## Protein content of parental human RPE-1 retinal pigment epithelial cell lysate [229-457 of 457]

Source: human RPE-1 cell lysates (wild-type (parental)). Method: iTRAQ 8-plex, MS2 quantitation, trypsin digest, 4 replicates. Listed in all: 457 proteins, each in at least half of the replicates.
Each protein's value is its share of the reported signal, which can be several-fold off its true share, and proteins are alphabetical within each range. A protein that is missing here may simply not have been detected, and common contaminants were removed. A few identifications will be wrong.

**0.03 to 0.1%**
Gene,Protein
ABCE1,ATP-binding cassette sub-family E member 1
ACOT2,"Acyl-coenzyme A thioesterase 2, mitochondrial"
ACTR1A,Alpha-centractin
AK2,"Adenylate kinase 2, mitochondrial"
ALDH18A1,Delta-1-pyrroline-5-carboxylate synthase
ALDH7A1,Alpha-aminoadipic semialdehyde dehydrogenase
ANP32A,Acidic leucine-rich nuclear phosphoprotein 32 family member A
ANXA3,Annexin A3
ANXA4,Annexin A4
ARF4,ADP-ribosylation factor 4
ARHGAP1,Rho GTPase-activating protein 1
ATIC,Bifunctional purine biosynthesis protein ATIC
ATP5F1D,"ATP synthase F(1) complex subunit delta, mitochondrial"
ATP6V1A,V-type proton ATPase catalytic subunit A
BTF3,Transcription factor BTF3
CANX,Calnexin
CAP2,Adenylyl cyclase-associated protein 2
CAPN1,Calpain-1 catalytic subunit
CAPN2,Calpain-2 catalytic subunit
CAPZA2,F-actin-capping protein subunit alpha-2
CAV1,Caveolin-1
CCT7,T-complex protein 1 subunit eta
CCT8,T-complex protein 1 subunit theta
CD151,CD151 antigen
CD44,CD44 antigen
CFL2,Cofilin-2
CNDP2,Cytosolic non-specific dipeptidase
CTNNB1,Catenin beta-1
CTSB,Cathepsin B
DDOST,Dolichyl-diphosphooligosaccharide--protein glycosyltransferase 48 kDa subunit
DDT,D-dopachrome decarboxylase
DDX17,Probable ATP-dependent RNA helicase DDX17
DDX39B,Spliceosome RNA helicase DDX39B
DDX3X,ATP-dependent RNA helicase DDX3X
DLD,"Dihydrolipoyl dehydrogenase, mitochondrial"
DNAJA2,DnaJ homolog subfamily A member 2
DYNC1H1,Cytoplasmic dynein 1 heavy chain 1
EDIL3,EGF-like repeat and discoidin I-like domain-containing protein 3
EEF1G,Elongation factor 1-gamma
EHD2,EH domain-containing protein 2
EIF4A2,Eukaryotic initiation factor 4A-II
EIF4B,Eukaryotic translation initiation factor 4B
EPHA2,Ephrin type-A receptor 2
EPHX1,Epoxide hydrolase 1
EPRS1,Bifunctional glutamate/proline--tRNA ligase
ERP29,Endoplasmic reticulum resident protein 29
FASN,Fatty acid synthase
FHL2,Four and a half LIM domains protein 2
FKBP1A,Peptidyl-prolyl cis-trans isomerase FKBP1A
GMFB,Glia maturation factor beta
GNS,N-acetylglucosamine-6-sulfatase
GPNMB,Transmembrane glycoprotein NMB
GSN,Gelsolin
GSTO1,Glutathione S-transferase omega-1
H2AC1,Histone H2A type 1-A
H2BC11,Histone H2B type 1-J
HADHA,"Trifunctional enzyme subunit alpha, mitochondrial"
HADHB,"Trifunctional enzyme subunit beta, mitochondrial"
HNRNPA3,Heterogeneous nuclear ribonucleoprotein A3
HNRNPH1,Heterogeneous nuclear ribonucleoprotein H
HNRNPL,Heterogeneous nuclear ribonucleoprotein L
HSPA9,"Stress-70 protein, mitochondrial"
IDH2,"Isocitrate dehydrogenase [NADP], mitochondrial"
ILF2,Interleukin enhancer-binding factor 2
ITGAV,Integrin alpha-V
JUP,Junction plakoglobin
LAMC1,Laminin subunit gamma-1
LAMP1,Lysosome-associated membrane glycoprotein 1
LMNB1,Lamin-B1
LMNB2,Lamin-B2
LPCAT2,Lysophosphatidylcholine acyltransferase 2
LRPPRC,"Leucine-rich PPR motif-containing protein, mitochondrial"
MYH10,Myosin-10
MYL6,Myosin light polypeptide 6
MYO1C,Unconventional myosin-Ic
NACA,"Nascent polypeptide-associated complex subunit alpha, muscle-specific form"
NAP1L1,Nucleosome assembly protein 1-like 1
NARS1,"Asparagine--tRNA ligase, cytoplasmic"
NIBAN2,Protein Niban 2
PAFAH1B3,Platelet-activating factor acetylhydrolase IB subunit alpha1
PBXIP1,Pre-B-cell leukemia transcription factor-interacting protein 1
PDCD6IP,Programmed cell death 6-interacting protein
PDLIM1,PDZ and LIM domain protein 1
PLOD1,"Procollagen-lysine,2-oxoglutarate 5-dioxygenase 1"
POTEE,POTE ankyrin domain family member E
PPP1R18,Phostensin
PPP2CB,Serine/threonine-protein phosphatase 2A catalytic subunit beta isoform
PRKCSH,Glucosidase 2 subunit beta
PRPH,Peripherin
PSMA1,Proteasome subunit alpha type-1
PSMB3,Proteasome subunit beta type-3
PSME2,Proteasome activator complex subunit 2
PTBP1,Polypyrimidine tract-binding protein 1
QARS1,Glutamine--tRNA ligase
RAB11B,Ras-related protein Rab-11B
RAB1B,Ras-related protein Rab-1B
RACK1,Small ribosomal subunit protein RACK1
RANGAP1,Ran GTPase-activating protein 1
RAP1B,Ras-related protein Rap-1b
RAP1GDS1,Rap1 GTPase-GDP dissociation stimulator 1
RPL10,Large ribosomal subunit protein uL16
RPL19,Large ribosomal subunit protein eL19
RPL22,Large ribosomal subunit protein eL22
RPL24,Large ribosomal subunit protein eL24
RPL3,Large ribosomal subunit protein uL3
RPL30,Large ribosomal subunit protein eL30
RPN1,Dolichyl-diphosphooligosaccharide--protein glycosyltransferase subunit 1
RPS12,Small ribosomal subunit protein eS12
RPS14,Small ribosomal subunit protein uS11
RPS16,Small ribosomal subunit protein uS9
RPS17,Small ribosomal subunit protein eS17
RPS19,Small ribosomal subunit protein eS19
RPS29,Small ribosomal subunit protein uS14
RPS9,Small ribosomal subunit protein uS4
RPSA,Small ribosomal subunit protein uS2
SAR1A,Small COPII coat GTPase SAR1A
SCARB2,Lysosome membrane protein 2
SDCBP,Syntenin-1
SEC23A,Protein transport protein Sec23A
SEC31A,Protein transport protein Sec31A
SEPTIN11,Septin-11
SEPTIN7,Septin-7
SERBP1,SERPINE1 mRNA-binding protein 1
SERPINB6,Serpin B6
SFRP1,Secreted frizzled-related protein 1
SH3BGRL3,SH3 domain-binding glutamic acid-rich-like protein 3
SNRPD3,Small nuclear ribonucleoprotein Sm D3
SNRPE,Small nuclear ribonucleoprotein E
SOD2,"Superoxide dismutase [Mn], mitochondrial"
SRM,Spermidine synthase
SRSF2,Serine/arginine-rich splicing factor 2
SSR1,Translocon-associated protein subunit alpha
TCP1,T-complex protein 1 subunit alpha
THY1,Thy-1 membrane glycoprotein
TPD52L2,Tumor protein D54
TSPO,Translocator protein
UBE2L3,Ubiquitin-conjugating enzyme E2 L3
USP5,Ubiquitin carboxyl-terminal hydrolase 5
VASP,Vasodilator-stimulated phosphoprotein
VCAN,Versican core protein

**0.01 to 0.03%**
Gene name,Description
ACAT1,"Acetyl-CoA acetyltransferase, mitochondrial"
AHCY,Adenosylhomocysteinase
ALDH9A1,4-trimethylaminobutyraldehyde dehydrogenase
ALYREF,THO complex subunit 4
APMAP,Adipocyte plasma membrane-associated protein
ARPC1B,Actin-related protein 2/3 complex subunit 1B
ARPC2,Actin-related protein 2/3 complex subunit 2
ARPC4,Actin-related protein 2/3 complex subunit 4
ATP6V1B2,"V-type proton ATPase subunit B, brain isoform"
ATP6V1E1,V-type proton ATPase subunit E 1
CALU,Calumenin
CAND1,Cullin-associated NEDD8-dissociated protein 1
CAPZA1,F-actin-capping protein subunit alpha-1
CAVIN1,Caveolae-associated protein 1
CBR1,Carbonyl reductase [NADPH] 1
CCT6A,T-complex protein 1 subunit zeta
COPB1,Coatomer subunit beta
COPZ1,Coatomer subunit zeta-1
CRK,Adapter molecule crk
CS,"Citrate synthase, mitochondrial"
CTNND1,Catenin delta-1
DCTN2,Dynactin subunit 2
EIF3F,Eukaryotic translation initiation factor 3 subunit F
ETHE1,"Persulfide dioxygenase ETHE1, mitochondrial"
FDPS,Farnesyl pyrophosphate synthase
FKBP9,Peptidyl-prolyl cis-trans isomerase FKBP9
GNB2,Guanine nucleotide-binding protein G(I)/G(S)/G(T) subunit beta-2
HDLBP,Vigilin
HLA-A,"HLA class I histocompatibility antigen, A alpha chain"
HNRNPDL,Heterogeneous nuclear ribonucleoprotein D-like
HNRNPF,Heterogeneous nuclear ribonucleoprotein F
ILF3,Interleukin enhancer-binding factor 3
ITGB5,Integrin beta-5
LIMS1,LIM and senescent cell antigen-like-containing domain protein 1
MAP4,Microtubule-associated protein 4
MATR3,Matrin-3
MTHFD1,"C-1-tetrahydrofolate synthase, cytoplasmic"
NME1,Nucleoside diphosphate kinase A
NQO1,NAD(P)H dehydrogenase [quinone] 1
NUTF2,Nuclear transport factor 2
PALLD,Palladin
PARK7,Parkinson disease protein 7
PCBP1,Poly(rC)-binding protein 1
PCBP2,Poly(rC)-binding protein 2
PCMT1,Protein-L-isoaspartate(D-aspartate) O-methyltransferase
PDXK,Pyridoxal kinase
PFKL,"ATP-dependent 6-phosphofructokinase, liver type"
PFN2,Profilin-2
PGM1,Phosphoglucomutase-1
PHPT1,14 kDa phosphohistidine phosphatase
PICALM,Phosphatidylinositol-binding clathrin assembly protein
PPP1R13L,RelA-associated inhibitor
PRMT5,Protein arginine N-methyltransferase 5
PRPS1,Ribose-phosphate pyrophosphokinase 1
PSMA4,Proteasome subunit alpha type-4
PSMA7,Proteasome subunit alpha type-7
PSMB4,Proteasome subunit beta type-4
PSMD7,26S proteasome non-ATPase regulatory subunit 7
PSMD8,26S proteasome non-ATPase regulatory subunit 8
PYGB,"Glycogen phosphorylase, brain form"
RAB7A,Ras-related protein Rab-7a
RDX,Radixin
RPL10A,Large ribosomal subunit protein uL1
RPL13,Large ribosomal subunit protein eL13
RPL15,Large ribosomal subunit protein eL15
RPL17,Large ribosomal subunit protein uL22
RPL23A,Large ribosomal subunit protein uL23
RPL31,Large ribosomal subunit protein eL31
RPL36,Large ribosomal subunit protein eL36
RPL8,Large ribosomal subunit protein uL2
S100A11,Protein S100-A11
SAE1,SUMO-activating enzyme subunit 1
SEC61B,Protein transport protein Sec61 subunit beta
SERPINE1,Plasminogen activator inhibitor 1
SHMT2,"Serine hydroxymethyltransferase, mitochondrial"
SLC25A1,"Tricarboxylate transport protein, mitochondrial"
SNRPD1,Small nuclear ribonucleoprotein Sm D1
SSR3,Translocon-associated protein subunit gamma
TMED9,Transmembrane emp24 domain-containing protein 9
TMOD3,Tropomodulin-3
TMPO,"Lamina-associated polypeptide 2, isoform alpha"
TNPO1,Transportin-1
UGDH,UDP-glucose 6-dehydrogenase
UGGT1,UDP-glucose:glycoprotein glucosyltransferase 1
VAMP3,Vesicle-associated membrane protein 3
WARS1,"Tryptophan--tRNA ligase, cytoplasmic"
YKT6,Synaptobrevin homolog YKT6
YWHAH,14-3-3 protein eta

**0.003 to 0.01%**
Gene,Protein
FBN1,Fibrillin-1